# EIF2B3 – Translation initiation factor eIF2B subunit gamma, Homo sapiens (entries 1 to 250 of 750)

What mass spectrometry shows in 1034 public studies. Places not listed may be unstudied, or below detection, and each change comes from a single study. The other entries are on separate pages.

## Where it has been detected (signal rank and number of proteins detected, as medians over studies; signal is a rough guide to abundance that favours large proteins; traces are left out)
* soleus muscle  no. 150 of 5800 (1 study)
* KCNR cells  no. 630 of 8700 (1 study)
* right ventricle myocardium  no. 350 of 2600 (1 study)
* iPSC-derived dopaminergic neurons  no. 660 of 8800 (1 study)
* right atrial appendage  no. 450 of 3900 (1 study)
* alveolar type 2 epithelial cells  no. 370 of 2600 (1 study)
* Mast97 cells  no. 700 of 8700 (1 study)
* MAST109 cells  no. 800 of 8700 (1 study)
* myotubes  no. 710 of 4800 (1 study)
* H460 cells  no. 880 of 6500 (1 study)
* lymphoma cell lines  no. 1100 of 9100 (1 study)
* left ventricle myocardium  no. 610 of 2700 (1 study)
* MRC-5 cells (Homo sapiens with Simian adenovirus Y25 with Severe acute respiratory syndrome coronavirus 2)  no. 950 of 5900 (1 study)
* K029A cells  no. 1000 of 6600 (1 study)
* H441 cells  no. 1100 of 7700 (2 studies, 980 to 1300)
* HFFF-TERT fibroblasts (Homo sapiens with Human betaherpesvirus 5)  no. 1100 of 7000 (2 studies, 1000 to 1200)
* mesenchymal stem cells  no. 1100 of 6900 (2 studies, 790 to 1400)
* type 2 skeletal muscle fibers  no. 590 of 1900 (1 study)
* 143B cells  no. 910 of 4500 (1 study)
* kidney organoids  no. 850 of 3800 (2 studies, 790 to 900)
* PSN1 cells  no. 1300 of 8900 (1 study)
* K562 cells  no. 1100 of 5900 (23 studies, middle half 910 to 1400)
* OCI-Ly1 cells  no. 1200 of 7900 (1 study)
* A549 cells (Homo sapiens with Simian adenovirus Y25 with Severe acute respiratory syndrome coronavirus 2)  no. 1100 of 6400 (1 study)
* MO3.13 cells  no. 820 of 3200 (1 study)
* COR-L24 cells  no. 1400 of 8500 (1 study)
* NCH82 cells  no. 780 of 2600 (1 study)
* MD55A3 cells  no. 1300 of 7700 (1 study)
* Expi293F cells  no. 900 of 3400 (1 study)
* Ramos cells  no. 1200 of 5500 (4 studies, 920 to 1600)
* SW1463 cells  no. 1400 of 8600 (1 study)
* 1321N1 cells  no. 1600 of 11000 (1 study)
* RC-K8 cells  no. 1400 of 7800 (1 study)
* BE(2)-C cells  no. 1200 of 5400 (2 studies, 420 to 1900)
* cervical squamous cell carcinoma cells  no. 1300 of 6300 (1 study)
* HFFF2 cells (Homo sapiens with Human betaherpesvirus 5)  no. 1300 of 6800 (1 study)
* OV81.2 cells  no. 1300 of 7200 (1 study)
* HMy2.C1R cells  no. 1400 of 7700 (1 study)
* HaCaT cells (Homo sapiens with Human alphaherpesvirus 1)  no. 1200 of 5800 (1 study)
* fibroblasts (Homo sapiens with human cytomegalovirus)  no. 1300 of 6600 (1 study)
* MelJuSo cells  no. 1400 of 6700 (1 study)
* exocrine pancreas  no. 1300 of 5800 (2 studies, 870 to 1700)
* fibroblasts (Homo sapiens with Murine respirovirus)  no. 1400 of 7300 (1 study)
* SK-MEL-28 cells  no. 1800 of 11000 (1 study)
* U2OS cells  no. 1200 of 5000 (19 studies, middle half 940 to 1800)
* SK-N-BE(2) cells (Homo sapiens with Human alphaherpesvirus 3)  no. 1300 of 5600 (1 study)
* iPSC-derived midbrain progenitor cells  no. 1400 of 6700 (1 study)
* type 1 skeletal muscle fibers  no. 740 of 1900 (1 study)
* U1 cells (Homo sapiens with Human immunodeficiency virus 1)  no. 1400 of 6400 (1 study)
* HD-MB03 cells  no. 1100 of 4300 (2 studies, 990 to 1300)
* LM2 cells  no. 1500 of 7400 (1 study)
* mammary xenograft tumor (Homo sapiens with Mus musculus)  no. 1600 of 8100 (1 study)
* SK-N-BE(2) cells  no. 1400 of 6600 (2 studies, 1300 to 1500)
* Huh7 cells (Homo sapiens with MERS coronavirus)  no. 1500 of 6900 (1 study)
* NCI-H929 cells  no. 1600 of 8500 (1 study)
* prostate cancer organoids  no. 1500 of 7100 (1 study)
* NCI-H1568 cells  no. 1500 of 7200 (1 study)
* Panc-1 cells  no. 1400 of 6200 (6 studies, 1100 to 2000)
* RPMI-8226 cells  no. 1300 of 4900 (3 studies, 650 to 1700)
* cultured cancer cells  no. 1700 of 8300 (1 study)
* brain endothelial cells  no. 1700 of 8500 (1 study)
* QBI-293 cells  no. 1500 of 7000 (1 study)
* cardiac endothelial cells  no. 1700 of 8400 (1 study)
* KBM-7 cells  no. 1600 of 7500 (1 study)
* iPSC-derived neuronal cells  no. 1600 of 7600 (1 study)
* CaOV3 cells  no. 1300 of 5000 (1 study)
* cancer-associated fibroblasts  no. 1500 of 6700 (2 studies, 1100 to 1900)
* A673 cells  no. 1400 of 5900 (2 studies, 1300 to 1600)
* MRC-5 cells  no. 1300 of 4700 (2 studies, 1100 to 1500)
* DAOY cells  no. 1400 of 5900 (2 studies, 1300 to 1600)
* HUVEC-CS cells  no. 1400 of 5900 (1 study)
* Flp-In 293 cells  no. 1600 of 7700 (1 study)
* iPSC-derived neurons  no. 1600 of 6800 (6 studies, 1100 to 2500)
* OVSAHO cells  no. 1300 of 5000 (1 study)
* NALM-6 cells  no. 1700 of 8100 (1 study)
* BT-549 cells  no. 1600 of 7000 (3 studies, 1500 to 2800)
* HEL92.1.7 cells  no. 1500 of 5800 (1 study)
* HAP1 cells  no. 1600 of 7000 (12 studies, middle half 1200 to 1700)
* Ewing sarcoma xenograft tumors (Homo sapiens with Mus musculus)  no. 1400 of 5600 (1 study)
* T-ALL cells  no. 1700 of 7500 (1 study)
* blood  no. 1100 of 3400 (1 study)
* lung endothelial cells  no. 1800 of 8500 (1 study)
* TEX cells  no. 1600 of 6800 (1 study)
* GAMG cells  no. 1600 of 7000 (2 studies, 1600 to 1700)
* urothelial cells (Homo sapiens with BK polyomavirus)  no. 1700 of 7500 (1 study)
* HFFF-TERT fibroblasts (Homo sapiens with human cytomegalovirus)  no. 1500 of 5800 (1 study)
* skeletal muscle fibers  no. 990 of 2400 (3 studies, 140 to 1300)
* pancreatic islets  no. 1500 of 5800 (2 studies, 1200 to 1800)
* placenta barrier model  no. 1700 of 7000 (1 study)
* osteoblasts  no. 1700 of 7100 (1 study)
* JJN-3 cells  no. 1900 of 8400 (1 study)
* endothelial cells  no. 1300 of 4300 (1 study)
* osteosarcoma cells  no. 1700 of 7100 (1 study)
* SET-2 cells  no. 1600 of 5900 (1 study)
* MEG-01 cells  no. 1700 of 7300 (2 studies, 1100 to 2300)
* PC-3 cells  no. 1600 of 6400 (9 studies, middle half 1500 to 2200)
* LP-1 cells  no. 1800 of 8100 (1 study)
* OECM-1 cells  no. 1700 of 6700 (1 study)
* Hs 578T cells  no. 1500 of 5600 (2 studies, 1400 to 1600)
* cultured breast cell line  no. 1700 of 6900 (1 study)
* Flp-In T-REx 293 cells  no. 1900 of 8300 (1 study)
* kidney endothelial cells  no. 1900 of 8500 (1 study)
* BJ-5ta cells  no. 1600 of 6400 (1 study)
* urothelial cells  no. 1800 of 7500 (1 study)
* SK-BR-3 cells  no. 1500 of 5600 (3 studies, 1200 to 1500)
* endothelial colony forming cells  no. 1900 of 8300 (1 study)
* THP-1 cells (Homo sapiens with Semliki Forest virus)  no. 1400 of 4900 (1 study)
* SNU-387 cells  no. 1600 of 6300 (2 studies, 1100 to 2100)
* articular chondrocytes  no. 1800 of 7200 (1 study)
* HFFF2 cells  no. 1700 of 6700 (1 study)
* HEL cells  no. 1500 of 5500 (1 study)
* ES-2 cells  no. 1400 of 4800 (1 study)
* cancer cell lines  no. 1700 of 6900 (2 studies, 1400 to 2100)
* trophectoderm-like cells  no. 1900 of 8600 (1 study)
* substantia nigra  no. 1500 of 5200 (1 study)
* sperm  no. 1500 of 5000 (5 studies, 840 to 2400)
* A431 cells  no. 1900 of 7900 (3 studies, 1600 to 3100)
* SW480 cells  no. 1800 of 6900 (7 studies, 1400 to 2800)
* CD34+ hematopoietic stem/progenitor cells  no. 1800 of 7000 (1 study)
* skeletal muscle myotubes  no. 1200 of 3400 (2 studies, 330 to 2100)
* lentoid bodies  no. 2000 of 8700 (1 study)
* JHOC-5 cells  no. 1800 of 6900 (2 studies, 1300 to 2200)
* OCI-AML2 cells  no. 1500 of 5200 (2 studies, 1200 to 1800)
* liver endothelial cells  no. 2000 of 8400 (1 study)
* patient-derived tumoroids  no. 1700 of 6600 (1 study)
* luminal progenitor cells  no. 1600 of 5800 (1 study)
* SK-N-SH cells (Homo sapiens with Severe acute respiratory syndrome coronavirus 2)  no. 1500 of 4600 (1 study)
* MFM223 and MDA-MB-231 cells  no. 1800 of 6900 (1 study)
* CHP-212 cells  no. 940 of 1900 (1 study)
* KG-1 cells  no. 1700 of 6000 (1 study)
* neurons  no. 1600 of 5800 (1 study)
* foreskin fibroblasts  no. 1500 of 4900 (2 studies, 1100 to 1900)
* HEK293 cells  no. 1700 of 6000 (44 studies, middle half 1400 to 1900)
* NCI-H660 cells  no. 2100 of 9500 (1 study)
* U937 cells  no. 1600 of 5400 (6 studies, 930 to 2100)
* RD cells  no. 1900 of 7700 (2 studies, 1600 to 2200)
* Merkel cell carcinoma xenograft tumor (Homo sapiens with Mus musculus)  no. 2300 of 11000 (1 study)
* MOLT-4 cells  no. 1600 of 5600 (2 studies, 1400 to 1900)
* glioma stem cells  no. 1800 of 7000 (3 studies, 1700 to 2700)
* WaGa cells (Homo sapiens with Merkel cell polyomavirus)  no. 1400 of 4200 (1 study)
* MIA PaCa-2 cells  no. 1700 of 6100 (9 studies, middle half 1600 to 1900)
* retinal pigment epithelium  no. 1900 of 7100 (1 study)
* UT-7 cells  no. 1700 of 5900 (1 study)
* U-87 MG cells  no. 1900 of 7400 (3 studies, 1300 to 2000)
* UM-UC-3 cells  no. 1400 of 4100 (2 studies, 1300 to 1500)
* D283 Med cells  no. 2200 of 9600 (1 study)
* SK-N-BE(2)-C cells  no. 1500 of 4700 (1 study)
* skin organoid epidermis  no. 1900 of 7100 (1 study)
* T24 cells  no. 1700 of 5700 (3 studies, 1600 to 1700)
* LX-2 cells  no. 1900 of 7300 (2 studies, 1500 to 2300)
* HEK293 Flp-In cells  no. 2000 of 8400 (1 study)
* cardiac microtissue  no. 1300 of 3300 (1 study)
* blood outgrowth endothelial cells  no. 2000 of 8300 (1 study)
* SaOS-2 cells  no. 1600 of 5400 (2 studies, 1200 to 2000)
* LS1034 cells  no. 2000 of 7900 (1 study)
* double-positive cells  no. 1700 of 5800 (1 study)
* gingival fibroblasts (Homo sapiens with Human alphaherpesvirus 1)  no. 1600 of 5200 (1 study)
* OVCAR-3 cells  no. 2100 of 8700 (2 studies, 1700 to 2500)
* MEL202 R625G-DEG cells  no. 2000 of 7900 (1 study)
* SUM159PT cells  no. 1700 of 5600 (5 studies, 990 to 2000)
* MDA-MB-468 cells  no. 1700 of 5600 (5 studies, 1400 to 1800)
* JeKo-1 cells  no. 1700 of 5500 (1 study)
* HL-60 cells  no. 1600 of 5400 (5 studies, 1100 to 2900)
* KARPAS-45 cells  no. 1300 of 3400 (1 study)
* BT40 cells  no. 1500 of 4600 (1 study)
* 293T cells  no. 2000 of 7600 (1 study)
* medulloblastoma tumor  no. 2100 of 8300 (1 study)
* GSC456 glioblastoma stem cells  no. 1900 of 7000 (1 study)
* THP-1 macrophages (Homo sapiens with Vaccinia virus)  no. 1900 of 7200 (1 study)
* 293T cells (Homo sapiens with Severe acute respiratory syndrome coronavirus 2)  no. 2000 of 7600 (1 study)
* iPSC-derived astrocytes (Homo sapiens with JC polyomavirus)  no. 2000 of 7600 (1 study)
* embryoid bodies  no. 2000 of 7200 (1 study)
* HUVEC  no. 1800 of 6300 (6 studies, 1300 to 2200)
* MNT-1 cells  no. 1800 of 5800 (2 studies, 1300 to 2200)
* P12-ICHIKAWA cells  no. 1300 of 3300 (1 study)
* HT-29 cells  no. 2000 of 7500 (5 studies, 1400 to 2200)
* adipocytes  no. 1400 of 3700 (2 studies, 1300 to 1600)
* T2 cells  no. 1600 of 4700 (1 study)
* MV4-11 cells  no. 1800 of 6300 (6 studies, 1400 to 2200)
* NIH:OVCAR-3 cells  no. 1600 of 4900 (1 study)
* MDA-MB-231 cells  no. 1600 of 4700 (33 studies, middle half 1300 to 2000)
* PLB-985 cells  no. 1800 of 5900 (1 study)
* EOL-1 cells  no. 1800 of 5900 (1 study)
* cholangiocytes  no. 2000 of 7500 (1 study)
* adrenal gland  no. 1900 of 6300 (3 studies, 1400 to 1900)
* bone marrow plasma cells  no. 1700 of 4900 (2 studies, 1200 to 2100)
* OCI-AML5 cells  no. 1800 of 5900 (1 study)
* bronchoalveolar lavage fluid  no. 1600 of 4600 (1 study)
* OE19 cells  no. 1400 of 3200 (1 study)
* HPAC cells  no. 1900 of 6100 (1 study)
* H9 embryonic stem cells  no. 1600 of 4600 (1 study)
* mesangial cells  no. 2000 of 6800 (1 study)
* colon organoids  no. 2100 of 7500 (1 study)
* bladder cancer cell lines  no. 1700 of 4900 (1 study)
* HEK293A cells  no. 1600 of 4400 (1 study)
* B-ALL cells  no. 1000 of 1800 (1 study)
* A2780 cells  no. 2000 of 7300 (3 studies, 1600 to 2900)
* aortic endothelial cells  no. 1900 of 6100 (2 studies, 1600 to 2200)
* MCF10A cells  no. 2000 of 6800 (6 studies, 1700 to 3900)
* 1BR3-hTERT cells  no. 2100 of 7400 (1 study)
* LNCaP cells  no. 1900 of 6300 (5 studies, 1000 to 2200)
* SU-DIPGXIII cells  no. 1200 of 2600 (1 study)
* fibroblasts  no. 2000 of 6800 (5 studies, 1400 to 3700)
* imBMEP-A cells  no. 1400 of 3500 (1 study)
* HCT-15 cells  no. 1800 of 5400 (1 study)
* ME-1 cells  no. 1800 of 5800 (1 study)
* iPSC-derived myoblasts  no. 1800 of 5700 (1 study)
* A375 cells  no. 1900 of 6000 (12 studies, middle half 1500 to 2200)
* Ewing sarcoma cells  no. 2100 of 7300 (1 study)
* KM12 cells  no. 1800 of 5500 (2 studies, 1300 to 2300)
* dental pulp stem cells  no. 1600 of 4400 (1 study)
* T-REx-293 cells  no. 2100 of 7100 (2 studies, 1900 to 2200)
* iPSC-derived endothelial cells  no. 2000 of 6700 (1 study)
* SH-SY5Y cells  no. 2100 of 7500 (12 studies, middle half 1600 to 2400)
* RS4;11 cells  no. 1900 of 5800 (1 study)
* neural stem cells  no. 2200 of 8400 (2 studies, 2000 to 2400)
* prostate cancer cells  no. 2400 of 9600 (1 study)
* SIG-M5 cells  no. 1900 of 5800 (1 study)
* KG-1a cells  no. 1900 of 6000 (1 study)
* induced neurons  no. 2000 of 6700 (4 studies, 1400 to 4100)
* Calu-3 cells (Homo sapiens with Severe acute respiratory syndrome coronavirus 2)  no. 2100 of 7400 (4 studies, 1800 to 2900)
* glioblastoma cells  no. 2000 of 6400 (5 studies, 860 to 3000)
* VCaP cells  no. 2000 of 6300 (2 studies, 1700 to 2200)
* N/TERT keratinocytes  no. 1700 of 4700 (1 study)
* HBEC3-KT cells  no. 1700 of 4600 (1 study)
* WM239A cells  no. 2100 of 7200 (1 study)
* liver sinusoidal endothelial cells  no. 2100 of 6800 (1 study)
* aortic smooth muscle cells  no. 1800 of 5300 (1 study)
* SW620 cells  no. 2000 of 6700 (4 studies, 1700 to 3200)
* SW1990 cells  no. 2100 of 7000 (1 study)
* RCC4 cells  no. 2000 of 6300 (1 study)
* iPSC-derived microglia  no. 2000 of 6500 (3 studies, 1400 to 2100)
* MM.1S cells  no. 1900 of 5600 (8 studies, middle half 1500 to 2100)
* midbrain organoids  no. 2000 of 6300 (1 study)
* OCI cells  no. 1300 of 2900 (1 study)
* CCRF-CEM cells  no. 1500 of 3600 (1 study)
* Jurkat cells  no. 2000 of 6500 (13 studies, middle half 1600 to 2200)
* Kasumi-1 cells  no. 1700 of 4500 (3 studies, 1600 to 1700)
* MOLM-13 cells  no. 1800 of 4800 (4 studies, 1400 to 1900)
* Huh7 cells (Homo sapiens with Severe acute respiratory syndrome coronavirus 2)  no. 1900 of 5900 (2 studies, 1500 to 2400)
* iPSC-derived retinal pigment epithelium  no. 2200 of 7600 (1 study)
* MM6 cells  no. 2000 of 5900 (1 study)
* mammary epithelial and breast cancer cell lines  no. 1700 of 4300 (1 study)
* Mono-Mac-6 cells  no. 2000 of 6000 (1 study)
* mobilized peripheral blood CD34+ cells  no. 2300 of 8300 (1 study)
* THP-1 cells  no. 1800 of 5100 (15 studies, middle half 1500 to 2200)
* meibomian gland carcinoma cells  no. 1600 of 3800 (1 study)
* medulloblastoma  no. 2200 of 7700 (2 studies, 2000 to 2400)
* TIG-3 cells  no. 2100 of 6700 (1 study)
* SD-1 cells  no. 1900 of 5700 (1 study)